dapB (4-hydroxy-tetrahydrodipicolinate reductase) in Escherichia coli

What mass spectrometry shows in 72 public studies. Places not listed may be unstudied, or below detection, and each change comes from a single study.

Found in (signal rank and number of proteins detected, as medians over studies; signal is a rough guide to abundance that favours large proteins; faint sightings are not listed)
- cultured cells [#590 of 1700 (63 studies, middle half 450 to 740)]
- cultured cells (Escherichia coli with Escherichia virus T7) [#750 of 2700 (1 study)]
- biofilm [#700 of 2100 (2 studies, 650 to 740)]
- cultured cells (Escherichia coli with Escherichia phage hildybeyeler) [#860 of 2400 (1 study)]
- cultured cells (Escherichia coli with Piromyces finnis) [#710 of 1600 (1 study)]
- cultured cells (Escherichia coli with Eggerthella lenta) [#750 of 1300 (1 study)]
- adhered cells [#670 of 1000 (1 study)]

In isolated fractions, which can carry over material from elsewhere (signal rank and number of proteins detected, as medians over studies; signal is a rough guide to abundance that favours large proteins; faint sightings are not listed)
- cultured cells, soluble high molecular weight fraction [#390 of 1800 (1 study)]
- culture medium (Escherichia phage lambda with Escherichia coli) [#380 of 1500 (1 study)]

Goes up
- periplasmic hGH production (DsbA signal peptide) vs empty vector — Escherichia coli W3110 Δrha cells carrying a rhamnose-inducible expression vector, grown in LB — 2.4x (n=3)
- periplasmic hGH production (Hbp signal peptide) vs empty vector — Escherichia coli W3110 Δrha cells carrying a rhamnose-inducible expression vector, grown in LB — 1.5x (n=3)
- fur ryhB double deletion vs wild type, aerobic growth — Escherichia coli K-12 MG1655 cells grown in MOPS glucose minimal medium — 1.5x (n=3)
- EPEC-0 infection (2 h) vs uninfected — human SNU-C5 colorectal cancer cells — 4.1x (n=2)
- EPEC-1 infection (2 h) vs uninfected — human SNU-C5 colorectal cancer cells — 19x (n=2)
- EPEC-2 infection (2 h) vs uninfected — human SNU-C5 colorectal cancer cells — 16x (n=2)
- EPEC-1 TirAA infection (2 h) vs uninfected — human SNU-C5 colorectal cancer cells — 24x (n=2)

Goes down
- dnaKJ and lon deletion vs wild type — Escherichia coli MG1655 cells grown in LB — 1.6x (n=2)
- editing-deficient IleRS vs wild-type IleRS, both with clpB deletion and valine added — Escherichia coli K-12 cells — 1.6x (n=4)
- editing-deficient IleRS vs wild-type IleRS, both with clpB deletion and norvaline added — Escherichia coli K-12 cells — 1.9x (n=4)
- valine added vs no addition, editing-deficient IleRS with clpB deletion — Escherichia coli K-12 cells — 1.6x (n=4)
- norvaline added vs no addition, editing-deficient IleRS with clpB deletion — Escherichia coli K-12 cells — 3.2x (n=4); this study has 2 more such comparisons
- fur ryhB double deletion vs wild type, anaerobic growth — uropathogenic Escherichia coli CFT073 cells grown in MOPS glucose minimal medium — 2.4x (n=3)
- aerobic vs anaerobic growth, wild type — Escherichia coli K-12 MG1655 cells grown in MOPS glucose minimal medium — 2.6x (n=3)
- exponential phase vs lag phase — OOPS interphase (protein-RNA adducts) from UV-cross-linked Escherichia coli K-12 DH5α cells grown in M9LB medium — 1.4x (n=3)
- 0.95 mM glyphosate from start (chronic) vs vehicle control — Escherichia coli K-12 MG1655 cultures in minimal medium — 1.8x (n=3)
- glucose plus casamino acids vs glucose only, wild type — Escherichia coli BW25113 cells grown in M9 minimal medium — 2.1x (n=3)
- glucose plus casamino acids vs glucose only, argR deletion — Escherichia coli BW25113 cells grown in M9 minimal medium — 1.7x (n=3)
- glucose plus casamino acids vs glucose only, strain LY177 — Escherichia coli cells grown in M9 minimal medium — 1.5x (n=3)
- Resc4 expression vs natural metC expression — soluble fraction of E. coli delta metC cells grown in minimal medium to stationary phase — 1.6x (n=3)

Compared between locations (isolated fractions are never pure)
- outer membrane vesicles vs parent whole bacteria — Escherichia coli cultured cells — 2.6x lower (n=3)